== Rattus norvegicus Ddx19b (RNA helicase) ==

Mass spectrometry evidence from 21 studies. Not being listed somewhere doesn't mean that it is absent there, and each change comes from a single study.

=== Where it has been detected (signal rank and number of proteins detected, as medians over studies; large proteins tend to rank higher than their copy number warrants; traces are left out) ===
- heart primordium | rank 590 of 7200 (1 study)
- primitive heart tube | rank 660 of 7100 (1 study)
- PC12 cells | rank 790 of 3600 (1 study)
- NR8383 cells | rank 1300 of 6000 (1 study)
- plantaris muscle | rank 600 of 1100 (1 study)
- astrocytes | rank 1100 of 3700 (1 study)
- frontal cortex | rank 1600 of 6700 (1 study)
- kidney | rank 1800 of 6200 (2 studies, 460 to 3200)
- liver | rank 1500 of 3500 (3 studies, 1500 to 2300)
- prostate | rank 1700 of 3900 (1 study)
- heart | rank 2000 of 5500 (2 studies, 1900 to 2100)
- hippocampus | rank 2100 of 5600 (3 studies, 1900 to 4000)
- cardiomyocyte-neuron co-culture | rank 1400 of 2500 (1 study)
- INS-1 cells | rank 2600 of 5000 (1 study)
- atrial cardiomyocytes | rank 2500 of 4400 (1 study)
- bone marrow mesenchymal stromal cells | rank 3700 of 7300 (1 study)
- INS-1E cells | rank 3900 of 6300 (2 studies, 810 to 7000)

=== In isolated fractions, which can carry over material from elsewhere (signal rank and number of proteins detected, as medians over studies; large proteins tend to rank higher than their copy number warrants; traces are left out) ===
- frontal cortex, synaptosomes | rank 1800 of 6700 (1 study)

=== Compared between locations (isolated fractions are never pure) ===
- cytoplasm vs total lysate, in Rattus norvegicus INS-1E cells: 2.1-fold higher (n=3)